Title: Protein-arginine deiminase type-2 (Padi2) in Mus musculus

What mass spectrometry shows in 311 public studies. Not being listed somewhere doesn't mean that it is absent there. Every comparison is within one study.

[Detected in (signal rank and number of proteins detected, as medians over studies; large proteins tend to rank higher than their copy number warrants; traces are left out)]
submandibular gland — no. 180 of 3900 (1 study)
triceps brachii muscle — no. 150 of 2000 (1 study)
sublingual gland — no. 220 of 3900 (1 study)
extensor digitorum longus muscle — no. 210 of 3400 (2 studies, 200 to 230)
muscle — no. 240 of 3500 (3 studies, 110 to 280)
natural killer cells — no. 280 of 4600 (2 studies, 250 to 310)
skeletal muscle — no. 250 of 3200 (17 studies, middle half 200 to 470)
mast cells — no. 480 of 6600 (1 study)
rectus femoris muscle — no. 310 of 2700 (1 study)
tibialis anterior muscle — no. 270 of 1900 (4 studies, 250 to 400)
gastrocnemius muscle — no. 320 of 2700 (7 studies, 260 to 530)
peritoneal mast cells — no. 440 of 4700 (1 study)
quadriceps muscle — no. 370 of 3100 (3 studies, 200 to 440)
pancreas — no. 510 of 4800 (4 studies, 210 to 950)
spinal cord — no. 430 of 3300 (6 studies, 240 to 1100)
soleus muscle — no. 530 of 4200 (7 studies, 250 to 1400)
spinal cord macrophages — no. 830 of 8400 (1 study)
bone marrow inflammatory monocytes — no. 810 of 6700 (1 study)
iKras PDAC cells — no. 750 of 5100 (1 study)
forebrain — no. 960 of 7600 (1 study)
flexor digitorum brevis muscle — no. 490 of 1700 (1 study)
small cell lung cancer cells — no. 950 of 5700 (1 study)
corpus callosum — no. 910 of 5100 (2 studies, 690 to 1100)
muscle-tendon junction — no. 760 of 3400 (1 study)
microglia — no. 1100 of 6100 (8 studies, middle half 800 to 1600)
AML12 cells — no. 910 of 4100 (3 studies, 760 to 980)
cortical astrocytes — no. 1200 of 6500 (1 study)
sperm — no. 970 of 4200 (1 study)
thalamus — no. 1400 of 8800 (1 study)
neural retina — no. 1200 of 6200 (2 studies, 1100 to 1300)
retina — no. 1100 of 4500 (10 studies, middle half 870 to 1400)
frontal cortex — no. 1200 of 5400 (2 studies, 60 to 2300)
skeletal muscle fibers — no. 730 of 1800 (1 study)
bone marrow-derived dendritic cells — no. 970 of 3200 (1 study)
blood myeloid cells — no. 1300 of 6000 (1 study)
spleen T cells — no. 1000 of 3300 (1 study)
induced regulatory T cells — no. 1100 of 3800 (1 study)
midbrain — no. 1300 of 5100 (1 study)
ventral tegmental area — no. 1000 of 3200 (1 study)
mini-oocytes — no. 1400 of 6000 (1 study)
AML cells — no. 1500 of 5600 (1 study)
tendon — no. 1300 of 3600 (1 study)
dorsal root ganglion macrophages — no. 900 of 1900 (1 study)
brain — no. 1600 of 5600 (34 studies, middle half 1100 to 2000)
dentate gyrus — no. 1300 of 3800 (2 studies, 1200 to 1400)
γδT17 cells — no. 1700 of 6100 (1 study)
pancreatic cancer cells — no. 1800 of 7100 (1 study)
nucleus accumbens — no. 1600 of 5400 (1 study)
hippocampal slice culture — no. 940 of 1800 (1 study)
cerebellum — no. 1700 of 5700 (8 studies, middle half 1500 to 2200)
brainstem — no. 1600 of 5000 (2 studies, 1200 to 2000)
striatum — no. 1700 of 5100 (9 studies, middle half 1500 to 1900)
ventral mesencephalon — no. 900 of 1500 (1 study)
cytotoxic T cells — no. 1900 of 6600 (5 studies, 1500 to 2400)
bone marrow monocytes — no. 1500 of 4100 (1 study)
CD8+ T cells — no. 2100 of 6700 (12 studies, middle half 1800 to 3000)
hypothalamus — no. 2000 of 6200 (6 studies, 1700 to 2700)
astrocytes — no. 2100 of 6800 (2 studies, 1800 to 2500)
bone marrow — no. 2000 of 6200 (3 studies, 1600 to 2900)
lineage-negative bone marrow cells — no. 1600 of 4000 (1 study)
suprachiasmatic nucleus — no. 1000 of 1500 (1 study)
hippocampus — no. 1800 of 4500 (37 studies, middle half 1400 to 2100)
cerebral cortex — no. 2000 of 5800 (10 studies, middle half 1700 to 2600)
lung adenocarcinoma cells — no. 2000 of 5500 (1 study)
naive CD4+ T cells — no. 1900 of 4500 (1 study)
T-cell blasts — no. 1800 of 4100 (1 study)
cultured microglia — no. 2400 of 7000 (1 study)
diaphragm — no. 2300 of 6100 (1 study)
thymus — no. 2700 of 7900 (2 studies, 2100 to 3300)
sciatic nerve — no. 2300 of 5500 (6 studies, 1400 to 3300)
naive CD8+ T cells — no. 2200 of 4700 (2 studies, 1400 to 2900)
CD4+ T cells — no. 2700 of 7100 (7 studies, 1000 to 4700)
peripheral nerve — no. 1700 of 2900 (1 study)
prefrontal cortex — no. 2500 of 5600 (4 studies, 1600 to 3300)
brain endothelial cells — no. 2800 of 7200 (1 study)
cortical GFP-negative cells — no. 1900 of 3200 (1 study)
inhibitory forebrain neurons — no. 2100 of 3800 (1 study)
olfactory bulb — no. 2100 of 3600 (3 studies, 1700 to 2400)
spinal cord stem cell cultures — no. 2500 of 4900 (1 study)
colon — no. 3400 of 8800 (1 study)
T cells — no. 3000 of 6800 (2 studies, 2600 to 3400)
forearm bone — no. 2900 of 6400 (1 study)
cortex — no. 2700 of 5400 (2 studies, 1800 to 3500)
peritoneal exudate cells — no. 2500 of 4700 (1 study)
dorsal root ganglion — no. 3300 of 7900 (3 studies, 1100 to 3700)
cortical cultures (Mus musculus with Human alphaherpesvirus 1) — no. 2400 of 4100 (1 study)
preosteoclasts — no. 2800 of 5600 (1 study)
spleen — no. 3200 of 7400 (6 studies, 2100 to 4000)
circle of Willis — no. 2300 of 4000 (1 study)
blood progenitor cells — no. 3400 of 8300 (1 study)
cortical cultures — no. 2500 of 4200 (1 study)
nucleus pulposus — no. 2500 of 4300 (1 study)
blood basophils — no. 2300 of 3700 (1 study)
preMegE bone marrow progenitors — no. 2500 of 4200 (1 study)
cortico-hippocampal neurons — no. 2400 of 3800 (1 study)
brown adipose tissue — no. 3000 of 6000 (3 studies, 1400 to 4000)
hippocampal graft (Homo sapiens with Mus musculus) — no. 3500 of 7600 (1 study)
Th2 cells — no. 3600 of 7200 (2 studies, 3300 to 3800)
pelvis — no. 3300 of 6100 (1 study)
Ba/F3 cells — no. 3000 of 4900 (1 study)
activated CD4+ T cells — no. 2900 of 4600 (2 studies, 2900 to 3000)
femur — no. 3400 of 6200 (1 study)
liver — no. 3600 of 6500 (4 studies, 2600 to 4800)
calvaria — no. 3000 of 4600 (1 study)
stomach — no. 3900 of 7400 (2 studies, 3800 to 3900)
N9 microglia — no. 3600 of 6300 (1 study)
B16 cells — no. 3500 of 5600 (1 study)
NSC-34 cells — no. 3700 of 6300 (1 study)
intestine — no. 4300 of 8000 (1 study)
bone marrow-derived macrophages — no. 4000 of 6400 (4 studies, 3500 to 4200)
subcutaneous white adipose tissue — no. 3900 of 6100 (1 study)
muscle stem cells — no. 4200 of 6900 (1 study)
kidney — no. 4400 of 7400 (6 studies, 3000 to 5500)
embryonic stem cells — no. 4000 of 6100 (3 studies, 3400 to 4600)
Th17 cells — no. 4100 of 6000 (1 study)
testis — no. 5200 of 8900 (2 studies, 3300 to 7100)
mammary xenograft tumor (Homo sapiens with Mus musculus) — no. 5200 of 8300 (1 study)
lymph node T cells — no. 4900 of 7000 (1 study)
thoracic aorta — no. 5200 of 7900 (1 study)
lung — no. 6300 of 9400 (2 studies, 6000 to 6600)

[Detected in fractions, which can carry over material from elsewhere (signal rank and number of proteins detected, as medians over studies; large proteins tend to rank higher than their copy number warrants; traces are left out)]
skeletal muscle, cytosol — no. 84 of 1500 (1 study)
brain and spinal cord, myelin — no. 180 of 4400 (1 study)
bone marrow, cytoplasm — no. 290 of 7300 (1 study)
skeletal muscle, soluble fraction — no. 220 of 3100 (1 study)
gastrocnemius muscle, soluble fraction — no. 260 of 4300 (1 study)
brain, myelin — no. 160 of 1300 (2 studies, 120 to 200)
spinal cord, insoluble fraction — no. 330 of 3800 (1 study)
placenta, extracellular vesicles — no. 320 of 1200 (1 study)
skeletal muscle, insoluble fraction — no. 470 of 1800 (1 study)
brain, membranes — no. 710 of 3700 (2 studies, 440 to 980)
induced regulatory T cells, cell surface — no. 670 of 2400 (1 study)
iKras PDAC cells, OOPS organic phase — no. 790 of 2800 (1 study)
cerebral cortex, synaptoneurosomes — no. 1400 of 8600 (1 study)
inferior colliculus, synaptosome-enriched P2 fraction — no. 1100 of 4700 (1 study)
bone marrow, membranes — no. 1500 of 8500 (1 study)
striatum, synaptosomes — no. 1700 of 7800 (1 study)

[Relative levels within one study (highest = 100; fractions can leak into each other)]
brain 100, liver 20, kidney 13
skeletal muscle 100, muscle-tendon junction 76, tendon 30
microglia 100, cultured microglia 42
brain 100, liver 22, kidney 17
skeletal muscle 100, brain 16, bone marrow 5, spleen 3, down to lung 1
dorsal spinal cord 100, sciatic nerve 24, dorsal root ganglion 15, paw skin 7
tectum 100, septum 90, striatum 86, cerebellum 77, down to frontal cortex 48
fractions of 4T1 cells: 2800 g pellet 100, large extracellular vesicles 74, small extracellular vesicles 23, blebbisomes 14, down to motile vesicles 7

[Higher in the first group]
primary B cells from mouse lymph nodes; MYCi361 vs untreated, both activated: 3.3-fold (n=3)
splenic CD23+ B cells from mice, purified and stimulated in vitro; TLR9 ligand added vs none, in wild-type B cells stimulated with anti-IgM and anti-CD40: 4.8-fold (n=4)
splenic CD23+ B cells from mice, purified and stimulated in vitro; TLR9 ligand added vs none, in Rock1 knockout B cells stimulated with anti-IgM and anti-CD40: 4.7-fold (n=4)
brain of C57BL/6J mice; 4 weeks vs 1 week of age: 8.6-fold (n=9)
mouse CD8 T cells activated and expanded in culture for 8 days; Dot1l knockout vs wild type: 2.8-fold (n=4)
mouse CD8 T cells activated and expanded in culture for 8 days; SGC-0946 vs DMSO: 2.6-fold (n=4)
medium conditioned for 24 h by gonadal white adipose tissue adipocytes from high-fat-diet-fed mice; medium from Atg7 knockout adipocytes vs medium from wild type adipocytes, both on high-fat diet: 1.6-fold (n=4)
allograft tumors of mouse melanoma cells grown in C57BL/6 mice; Ndufs4 knockout vs non-targeting control: 2.2-fold (n=4)
oocyte-like cells (mini-oocytes) induced in culture from mouse embryonic stem cells vs fully grown oocytes collected from ovaries of mice; 4F mini-oocytes (day 21) vs in vivo fully grown oocytes: 7.5-fold (n=3)
oocyte-like cells (mini-oocytes) induced in culture from mouse embryonic stem cells vs fully grown oocytes collected from ovaries of mice; 8F mini-oocytes (day 21) vs in vivo fully grown oocytes: 4.4-fold (n=3)
YFP-high sorted Purkinje neurons of mice; Mfn2 knockout vs control, at 8 weeks: 2.7-fold (n=3)
neural retina of mice; AdipoR1 knockout vs wild type: 1.5-fold (n=6)
retina of dark-reared C57BL/6J mice at about postnatal day 37; rd10 retinal degeneration vs wild type, both dark-reared: 1.7-fold (n=4)
laser-microdissected type I fibers of soleus and tibialis anterior muscle from mice; homozygous R349P desmin knock-in vs wild type, type I fibers: quantified only in HOM type I (n=3)
spleen of C57BL/6J mice; 4 weeks vs 1 week of age: 3.5-fold (n=10)

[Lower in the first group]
primary B cells from mouse lymph nodes; activated vs naive: 3-fold (n=3)
CD19+ B cells sorted from lymph nodes of adult C57BL/6 mice; LPS and IL-4 (24 h) vs naive: 1.7-fold (n=3)
B cells purified from lymph nodes of adult C57BL/6 mice; anti-CD40 (40 h) vs naive: 1.5-fold (n=3)
B cells purified from lymph nodes of adult C57BL/6 mice; anti-CD40 + IL-4 (40 h) vs naive: 3.2-fold (n=3)
B cells purified from lymph nodes of adult C57BL/6 mice; anti-IgM (40 h) vs naive: 1.9-fold (n=3)
B cells purified from lymph nodes of adult C57BL/6 mice; anti-IgM + anti-CD40 + IL-4 (40 h) vs naive: 3-fold (n=3)
B cells purified from lymph nodes of adult C57BL/6 mice; anti-IgM + IL-4 (40 h) vs naive: 3.2-fold (n=3)
FACS-sorted blood progenitor cells from mice; GATA-2 -77 enhancer mutant vs wild type: 3-fold (n=3)
Ly6C-high CD11b-low monocytes (homeostatic osteoclast precursors) sorted from bone marrow of mice; chronic inflammation vs control, in CD11b-low precursors: 2.8-fold (n=4)
myelin purified from brains of mice; Fa2h knockout vs wild type, at 13 months of age: 1.3-fold (n=3)
primary CD4+ T cells from mice transduced with a Foxk1 vector vs primary CD4+ T cells from mice transduced with an empty vector; FOXK1 overexpression vs empty vector, both activated with CD3/CD28 for 48 h: 1.7-fold (n=4)
CD8+ T cells from wild-type mice; CD3/CD28 stimulation for 48 h vs not stimulated, Foxk1 knockout: 5.9-fold (n=4)
mouse embryonic stem cell-derived gastruloids; 48 h vs 0 h: quantified only in 0 h (n=3)
mouse embryonic stem cell-derived gastruloids; 72 h vs 0 h: quantified only in 0 h (n=3)
mouse embryonic stem cell-derived gastruloids; 96 h vs 0 h: quantified only in 0 h (n=3)
mouse embryonic stem cell-derived gastruloids; 120 h vs 0 h: quantified only in 0 h (n=3)
kidney of mice with hepatocyte-specific Uox deletion and control mice; liver-specific Uox knockout vs control: 1.8-fold (n=6)
Lin-negative leukemia stem cells sorted from spleens of leukemic mice; Slc6a6 (TauT) knockout vs wild type: 2.6-fold (n=5)
liver of mice fed a choline-deficient, L-amino acid-defined, high-fat diet; Cideb ASO vs control ASO, both on CDAHFD: 1.8-fold (n=6)
cultured primary mouse mast cells; IL-4 vs untreated: 1.6-fold (n=4)
cultured primary mouse mast cells; IL-4 and IL-33 vs untreated: 1.7-fold (n=4)
oocytes isolated from mouse ovaries; postnatal day 10 vs day 5: 1.9-fold (n=6)
pancreas of mice; cerulein-induced acute pancreatitis vs sham: 1.6-fold (n=6)

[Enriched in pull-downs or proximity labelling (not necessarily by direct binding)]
streptavidin pull-downs of biotinylated proteins from isolated cortical blood vessels of adult mice with astrocyte-specific AAV expression; astrocyte TurboID endfoot pull-down vs tdTomato control pull-down, both PBS-injected: quantified only in TurboID PBS (n=3)
streptavidin pull-downs of biotinylated proteins from isolated cortical blood vessels of adult mice with astrocyte-specific AAV expression; astrocyte TurboID endfoot pull-down vs tdTomato control pull-down, both LPS-injected: quantified only in TurboID LPS (n=3)

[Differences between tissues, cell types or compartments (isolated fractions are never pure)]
extracellular vesicles from mouse 4T1 breast cancer cells; MoVes vs small EVs: 3.1-fold lower (n=3)
extracellular vesicles from mouse 4T1 breast cancer cells; MoVes vs large EVs: 13-fold lower (n=3)
Mus musculus bone marrow monocytes; CD11b-high vs CD11b-low precursors, both from control mice: 1.6-fold higher (n=4)
Mus musculus; isolated brain endothelial cells vs full brain tissue: 7.6-fold lower (n=4)
Mus musculus; cerebellum vs frontal cortex: 1.6-fold higher (n=8)
Mus musculus; dorsal spinal cord vs dorsal root ganglia: 6.6-fold higher (n=6)
Mus musculus; cranial vs spinal motor neurons, both untreated at 0 h: 1.7-fold higher (n=2)
Mus musculus; kidney vs brain: 7.7-fold lower (n=2)
Mus musculus; kidney vs brain: 6-fold lower (n=2)
Mus musculus; liver vs brain: 4.9-fold lower (n=2)
Mus musculus; liver vs brain: 4.5-fold lower (n=2)
Mus musculus; sorted mast cells vs total peritoneal exudate cells: 22-fold higher (n=6)
Mus musculus; pDC vs cDC1: 5.4-fold higher (n=4)
Mus musculus; pDC vs cDC2: 4.1-fold higher (n=4)
Mus musculus; preCFU-E vs preMegE, both wild type: 3.8-fold lower (n=3)
Mus musculus; outer nuclear layer vs photoreceptor segments, in control mice: 1.8-fold higher (n=6)
Mus musculus T-cell blasts; exosomes vs parental cell lysate: 5.6-fold lower (n=3)
Mus musculus T-cell blasts; TIS vs parental cell lysate: 20-fold lower (n=3)
soleus muscle of mice, dissected into parts; tendon vs central muscle: 3.3-fold lower (n=4)
soleus muscle of mice, dissected into parts; tendon vs muscle-tendon junction: 2.6-fold lower (n=4)
Mus musculus; thymus vs spleen: 2.3-fold lower (n=3)